## atp-1, ATP synthase subunit alpha, mitochondrial in Caenorhabditis elegans [Q9XXK1]

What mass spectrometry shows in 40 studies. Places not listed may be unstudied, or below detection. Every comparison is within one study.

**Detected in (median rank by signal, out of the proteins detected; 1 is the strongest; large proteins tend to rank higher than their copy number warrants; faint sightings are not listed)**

intestine  #5 of 2100 (1 study)
dauer larva  #9 of 3100 (1 study)
whole body  #13 of 4700 (11 studies, middle half 9 to 80)
larva  #13 of 3300 (1 study)
whole organism  #15 of 3800 (7 studies, 5 to 18)
L4 larva  #15 of 3800 (2 studies, 13 to 17)
young adult  #14 of 3000 (4 studies, 7 to 19)
whole animal  #17 of 4300 (5 studies, 11 to 110)
gravid adult  #15 of 3400 (1 study)
germline  #10 of 720 (1 study)
gonad  #19 of 2500 (1 study)
adult worm  #22 of 2100 (1 study)
whole body (Caenorhabditis elegans with Salmonella enterica)  #9 of 320 (1 study)
whole worm  #44 of 1400 (1 study)
embryo  #270 of 1900 (1 study)

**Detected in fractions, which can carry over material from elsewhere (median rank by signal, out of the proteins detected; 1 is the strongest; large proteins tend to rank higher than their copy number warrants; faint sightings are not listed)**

whole animal, polysomes  #3 of 2900 (1 study)
whole-animal lysate, insoluble fraction  #9 of 2700 (1 study)
whole animal, insoluble fraction  #11 of 3900 (1 study)
whole-animal lysate, soluble fraction  #26 of 4000 (1 study)
L4 larva, mitochondria  #37 of 5900 (1 study)
larva, soluble fraction  #14 of 790 (1 study)

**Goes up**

UV-B (60 mJ/cm2, 6 h) vs mock treatment [whole L1 larvae of Caenorhabditis elegans lin-52(n771) mutants]: 1.6× (n=5)

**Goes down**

adult day 10 vs adult day 1 [single whole adult Caenorhabditis elegans worms]: 1.7× (n=10)
adult day 5 vs adult day 1 [single whole adult Caenorhabditis elegans worms]: 1.5× (n=11)
day 6 vs day 0, wild type [insoluble protein aggregates from Caenorhabditis elegans]: 1.9× (n=3)
day 15 vs day 1 of adulthood, wild type [whole adult C. elegans worms]: 1.9× (n=4)

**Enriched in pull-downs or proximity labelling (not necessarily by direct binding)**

telomeric DNA (TTAGGC)n pull-down vs control DNA (AGGTCA)n pull-down [biotinylated DNA pull-downs from nuclear-enriched extracts of gravid adult Caenorhabditis elegans]: 3.5× (n=8, technical repeats)
ATG-18::GFP pull-down in wild-type vs N2 without GFP [anti-GFP pull-downs from adult Caenorhabditis elegans]: 2.9× (n=3)

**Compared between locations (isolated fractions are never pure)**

gonad vs intestine, single-worm tissue [Caenorhabditis elegans]: 1.8× lower (n=6)
gonad vs intestine, tissue pooled from five worms [Caenorhabditis elegans]: 2.8× lower (n=4)
gonad vs intestine [Caenorhabditis elegans]: 2.7× lower (n=3)